**Lad1 (Ladinin-1) in Mus musculus [P57016]**

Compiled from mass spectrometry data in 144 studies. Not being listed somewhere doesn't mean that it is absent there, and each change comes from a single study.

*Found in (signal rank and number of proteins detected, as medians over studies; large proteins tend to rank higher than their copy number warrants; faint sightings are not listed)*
* colon epithelium (Mus musculus with Citrobacter rodentium) [no. 340 of 6300 (1 study)]
* kidney medullary cells [no. 290 of 4200 (1 study)]
* intestine [no. 500 of 7600 (3 studies, 230 to 830)]
* abscess interface (Mus musculus with Staphylococcus aureus) [no. 300 of 2200 (1 study)]
* mIMCD-3 cells [no. 470 of 5100 (2 studies, 420 to 510)]
* colonic mucus [no. 260 of 1500 (1 study)]
* intestinal organoids [no. 460 of 4600 (3 studies, 430 to 1100)]
* kidney abscess (Mus musculus with Staphylococcus aureus) [no. 310 of 2100 (1 study)]
* colon crypt stem cells [no. 300 of 1600 (1 study)]
* colon enterocytes [no. 300 of 1500 (1 study)]
* small intestine epithelium [no. 500 of 4200 (2 studies)]
* large intestine [no. 690 of 7300 (1 study)]
* proximal colon [no. 640 of 5900 (1 study)]
* colon absorptive progenitor cells [no. 340 of 1600 (1 study)]
* colon epithelial cells [no. 600 of 4700 (5 studies, 360 to 840)]
* distal colon [no. 700 of 6000 (1 study)]
* cecum [no. 680 of 4200 (1 study)]
* intestinal epithelial cells [no. 890 of 7300 (1 study)]
* paw skin [no. 910 of 6900 (2 studies, 870 to 950)]
* small cell lung cancer cells [no. 840 of 5700 (1 study)]
* intestinal crypts [no. 700 of 3800 (2 studies, 430 to 970)]
* LM3 cells [no. 870 of 5800 (1 study)]
* kidney cortex [no. 480 of 1700 (2 studies, 210 to 750)]
* colon (Mus musculus with Citrobacter rodentium) [no. 800 of 4700 (1 study)]
* renal proximal tubule cells [no. 540 of 2000 (1 study)]
* pancreatic cancer organoids [no. 940 of 5100 (1 study)]
* ileum [no. 880 of 3800 (2 studies, 770 to 980)]
* Th17 cells [no. 1200 of 6000 (1 study)]
* kidney [no. 1100 of 5200 (24 studies, middle half 790 to 2000)]
* pancreatic cancer cells [no. 1400 of 7100 (1 study)]
* kidney tubules [no. 1400 of 6100 (2 studies, 770 to 2000)]
* AML12 cells [no. 1100 of 4100 (3 studies, 670 to 1800)]
* jejunum [no. 1200 of 4500 (4 studies, 650 to 2300)]
* colon secretory progenitor cells [no. 640 of 1100 (1 study)]
* cornea [no. 700 of 1100 (1 study)]
* iKras PDAC cells [no. 1500 of 5100 (1 study)]
* activated CD4+ T cells [no. 1500 of 4600 (2 studies, 1400 to 1600)]
* colon [no. 1400 of 3900 (9 studies, middle half 890 to 1800)]
* stomach [no. 2000 of 7700 (3 studies, 950 to 2700)]
* lymph node T cells [no. 1900 of 7000 (1 study)]
* Paneth cells [no. 1600 of 4600 (1 study)]
* glomerulus [no. 1600 of 4100 (4 studies, 1400 to 2500)]
* mammary tumor cells [no. 1300 of 2800 (2 studies, 690 to 2000)]
* Paneth cells (Mus musculus with Salmonella enterica) [no. 1700 of 4600 (1 study)]
* induced regulatory T cells [no. 1700 of 3800 (1 study)]
* CD8+ T cells [no. 2400 of 7100 (3 studies, 1800 to 4800)]
* back skin [no. 1700 of 3600 (1 study)]
* RIL-175 cells [no. 1300 of 1900 (1 study)]
* skin [no. 1500 of 2600 (3 studies, 1200 to 1700)]
* hepatocytes [no. 2300 of 5800 (2 studies, 1300 to 3300)]
* gastric epithelial cells [no. 2000 of 4400 (1 study)]
* lung adenocarcinoma cells [no. 2300 of 5500 (1 study)]
* pancreas [no. 2700 of 7400 (2 studies, 2200 to 3200)]
* small intestine [no. 2500 of 6000 (2 studies, 290 to 4700)]
* submandibular gland [no. 2100 of 3600 (1 study)]
* naive CD4+ T cells [no. 2300 of 4200 (2 studies, 2000 to 2700)]
* CD4+ T cells [no. 3200 of 7200 (4 studies, 2500 to 5200)]
* blastocyst [no. 2800 of 5200 (2 studies, 1600 to 4100)]
* MIN6 cells [no. 3700 of 8300 (1 study)]
* liver [no. 3200 of 5800 (15 studies, middle half 2500 to 4100)]
* thymus [no. 3900 of 7900 (2 studies, 3800 to 4000)]
* glomeruli [no. 4500 of 9700 (1 study)]
* Th2 cells [no. 4000 of 7200 (1 study)]
* pancreatic islets [no. 3800 of 5700 (2 studies, 3800 to 3900)]
* posterior presomitic mesoderm [no. 4600 of 7400 (1 study)]
* B cells [no. 5000 of 7500 (1 study)]
* anterior presomitic mesoderm [no. 5200 of 7500 (1 study)]
* somites [no. 5400 of 7800 (1 study)]

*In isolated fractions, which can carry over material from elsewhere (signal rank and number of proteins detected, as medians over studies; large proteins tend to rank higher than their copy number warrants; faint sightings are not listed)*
* iKras PDAC cells, OOPS organic phase [no. 95 of 2600 (1 study)]
* kidney, nuclear extract [no. 380 of 7200 (1 study)]
* intestinal organoids, mitochondria [no. 390 of 2700 (1 study)]
* iKras PDAC cells, RNA-bound proteins (OOPS interface) [no. 410 of 2200 (1 study)]

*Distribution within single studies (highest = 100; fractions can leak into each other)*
* kidney 100, liver 24, brain 11
* kidney 100, liver 26, brain 12
* kidney 100, small intestine 80, large intestine 48, stomach 35, down to lung 4
* paw skin 100, sciatic nerve 7
* fractions of 4T1 cells: blebbisomes 100, large extracellular vesicles 77, 2800 g pellet 53, motile vesicles 25, down to small extracellular vesicles 19

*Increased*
* Cmtr1 conditional knockout vs control — naive CD4 T cells from mouse lymph nodes, FACS sorted and activated for 20 h on plate-bound anti-CD3 and anti-CD28 — 1.4x (n=4)
* LPS + IL-4 stimulation vs naive — primary B cells from mouse lymph nodes, activated in culture — quantified only in LPS + IL-4 (n=3)
* activated vs naive — primary B cells from mouse lymph nodes — quantified only in Activated control (n=3)
* LPS and IL-4 (24 h) vs naive — CD19+ B cells sorted from lymph nodes of adult C57BL/6 mice — quantified only in LPS + IL-4 (n=3)
* anti-CD40 + IL-4 (40 h) vs naive — B cells purified from lymph nodes of adult C57BL/6 mice — quantified only in CD40 + IL-4 (n=3)
* anti-IgM (40 h) vs naive — B cells purified from lymph nodes of adult C57BL/6 mice — quantified only in IgM (n=3)
* anti-IgM + anti-CD40 (40 h) vs naive — B cells purified from lymph nodes of adult C57BL/6 mice — quantified only in IgM + CD40 (n=3)
* anti-IgM + anti-CD40 + IL-4 (40 h) vs naive — B cells purified from lymph nodes of adult C57BL/6 mice — quantified only in IgM + CD40 + IL-4 (n=3)
* anti-IgM + IL-4 (40 h) vs naive — B cells purified from lymph nodes of adult C57BL/6 mice — quantified only in IgM + IL-4 (n=3)
* mTOR inhibitor (5 days) vs normal E4.5 — single pre-implantation mouse embryos — 2.4x (n=4)
* CD3/CD28 activation for 24 h vs non-stimulated, empty vector — primary CD4+ T cells from mice transduced with an empty vector — 3.9x (n=4)
* CD3/CD28 activation for 48 h vs non-stimulated, empty vector — primary CD4+ T cells from mice transduced with an empty vector — 2.7x (n=4)
* PD184352 (2 uM) vs no inhibitor, both GP33-stimulated for 24 h — CD8 T cells sorted from lymph nodes of P14 TCR-transgenic mice after in vitro peptide stimulation — 1.8x (n=3)
* CD3/CD28 stimulation for 48 h vs not stimulated, Foxk1 knockout — CD8+ T cells from wild-type mice — 13x (n=4)
* C. rodentium-attached vs non-attached cells, wild-type infection at 6 dpi — EpCAM+ colonic epithelial cells sorted from distal colon of C57BL/6 mice — 1.5x (n=3)
* day 3 vs day 0 of reprogramming, wild-type — mouse embryonic fibroblasts and early iPSC colonies during reprogramming with Yamanaka factors — quantified only in WT day 3 (n=3)
* 72 h of epiblast-like cell induction vs untreated — mouse embryonic stem cells (E14TG2a) differentiated towards epiblast-like cells — 3x (n=4)
* 2iL to serum/LIF for 7 days vs 2iL — mouse E14Tg2a embryonic stem cells — 1.6x (n=3)
* 50 nM rapamycin (40 h) vs DMSO in control cells — mouse EPP2 pancreatic cancer cells with doxycycline-induced Cas9 — 1.9x (n=5)
* 50 nM rapamycin (40 h) vs DMSO in Ctu1 knockout cells — mouse EPP2 pancreatic cancer cells with doxycycline-induced Cas9 — 1.8x (n=5)
* 50 nM rapamycin (40 h) vs DMSO in Elp3 knockout cells — mouse EPP2 pancreatic cancer cells with doxycycline-induced Cas9 — 1.9x (n=5)
* differentiated enterocyte-like state (Wnt inhibition with IWP-2) vs crypt-like state (Wnt stimulation with CHIR99021) — mini-gut organoids grown from mouse Lgr5+ intestinal stem cells in Matrigel — 1.6x (n=3)
* differentiated (Wnt inhibition, IWP-2) vs crypt-like (Wnt stimulation, CHIR99021) — mini-gut organoids grown in Matrigel from mouse Lgr5+ intestinal stem cells — 1.7x (n=3)
* 4 weeks vs 1 week of age — kidney of C57BL/6J mice — 3.7x (n=10)
* advanced NASH (fibrotic) vs normal — liver of mice — 1.9x (n=8)
* cold (5 °C) vs thermoneutral (30 °C), 3 weeks — liver of male C57BL/6J mice — 2.3x (n=8)
* CpG vs mock — MutuDC dendritic cell line from mouse — quantified only in CpG (n=3)
* 14-week-old vs 4-week-old females — paw skin (dermis and epidermis) of C57BL/6J mice — 1.7x (n=4)
* 14-week-old vs 4-week-old females — sciatic nerve of C57BL/6J mice — 3.8x (n=3)
* hypoxia vs normoxia, wild type — murine T cells — 4.8x (n=4)

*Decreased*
* MYCi361 vs untreated, both activated — primary B cells from mouse lymph nodes — 2.4x (n=3)
* TLR9 ligand added vs none, in wild-type B cells stimulated with anti-IgM and anti-CD40 — splenic CD23+ B cells from mice, purified and stimulated in vitro — 3.3x (n=4)
* TLR9 ligand added vs none, in Rock1 knockout B cells stimulated with anti-IgM and anti-CD40 — splenic CD23+ B cells from mice, purified and stimulated in vitro — 4.9x (n=4)
* CYLD-deficient vs wild-type, day 3 of reprogramming — mouse embryonic fibroblasts and early iPSC colonies during reprogramming with Yamanaka factors — 7.4x (n=3)
* CYLD-deficient vs wild-type, day 4 of reprogramming — mouse embryonic fibroblasts and early iPSC colonies during reprogramming with Yamanaka factors — 17x (n=3)
* 96 h vs 0 h — mouse embryonic stem cell-derived gastruloids — 5.7x (n=3)
* 48 h vs 0 h — mouse embryonic stem cell-derived gastruloids — 3.7x (n=3)
* Kras G12D induction (doxycycline 24 h) vs uninduced — RNA-crosslinked protein interface fraction (OOPS) of mouse iKras pancreatic ductal adenocarcinoma cells — 1.7x (n=6)
* liver-specific Uox knockout vs control — kidney of mice with hepatocyte-specific Uox deletion and control mice — 1.9x (n=6)
* Slc33a1 knockout with empty vector vs Slc33a1 cDNA add-back — Slc33a1 knockout KPK mouse lung cancer cells — 2.5x (n=3)
* CCl4 vs olive oil control — liver of male C57BL/6 mice — 1.6x (n=3)
* liver-specific Lonp1 knockout vs wild type — liver of mice — 1.8x (n=3)
* with gut microbiota vs germ-free, both fed high oleic safflower oil diet — liver of mice — 1.8x (n=5)
* high-fat diet vs normal chow diet — liver of mice — 1.8x (n=8)
* 24 h 2D culture of primary hepatocytes vs whole liver — primary hepatocytes isolated from liver of adult male C57BL/6NTac mice and 2D-cultured vs liver of adult male C57BL/6NTac mice — 2.1x (n=8)
* corneal abrasion (18 h) vs basal, in Pax6+/- mutant mice — tears of adult male mice — 2.1x (n=5)

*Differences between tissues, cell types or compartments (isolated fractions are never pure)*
* MoVes vs large EVs — extracellular vesicles from mouse 4T1 breast cancer cells — 3.5x lower (n=3)
* secretory progenitors and deep crypt secretory cells vs stem cells — Mus musculus — 2.8x lower (n=3)
* cTECs vs mTECs — Mus musculus — 2.1x lower (n=3)
* distal vs proximal colon epithelium — Mus musculus — 2.5x lower (n=4)
* kidney vs brain — Mus musculus — 8.9x higher (n=2)
* kidney vs brain — Mus musculus — 8.4x higher (n=2)
* kidney vs liver, ZT4 — Mus musculus nuclear extract — 82x higher (n=3)
* kidney vs liver, ZT7 — Mus musculus nuclear extract — 29x higher (n=3)
* kidney vs liver, ZT10 — Mus musculus nuclear extract — 7.2x higher (n=3)
* liver vs brain — Mus musculus — 2.2x higher (n=2)

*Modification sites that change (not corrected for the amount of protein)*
* S240 phosphorylation (P57016): p38a deletion (4-hydroxytamoxifen) vs ethanol vehicle — mouse mammary tumour cells with a conditional p38a (Mapk14) allele, SILAC-labelled cultures, phosphopeptide-enriched — 2x higher (n=7)
* S328 phosphorylation (P57016): 72 h of epiblast-like cell induction vs untreated — mouse embryonic stem cells (E14TG2a) differentiated towards epiblast-like cells — 6.2x higher (n=4)
* S328 phosphorylation (UID36405): 0.1 Gy X-rays vs unirradiated, 0.5 h after irradiation — mouse IB10 embryonic stem cells — 2.1x higher (n=6)
* S328 phosphorylation (UID36405): 0.1 Gy X-rays vs unirradiated, 4 h after irradiation — mouse IB10 embryonic stem cells — 1.8x higher (n=6)
* S367 phosphorylation (P57016): p38a deletion (4-hydroxytamoxifen) vs ethanol vehicle — mouse mammary tumour cells with a conditional p38a (Mapk14) allele, SILAC-labelled cultures, phosphopeptide-enriched — 1.7x higher (n=7)
* S38 phosphorylation (P57016): 72 h of epiblast-like cell induction vs untreated — mouse embryonic stem cells (E14TG2a) differentiated towards epiblast-like cells — 5.5x higher (n=4)
* S62 phosphorylation (P57016): HBSS starvation (1 h) vs fed DMEM, in ULK1-re-expressing cells — ULK1/ULK2 double knockout mouse embryonic fibroblasts — 2.4x lower (n=5)
* S69 phosphorylation (P57016): p38a deletion (4-hydroxytamoxifen) vs ethanol vehicle — mouse mammary tumour cells with a conditional p38a (Mapk14) allele, SILAC-labelled cultures, phosphopeptide-enriched — 1.5x lower (n=7)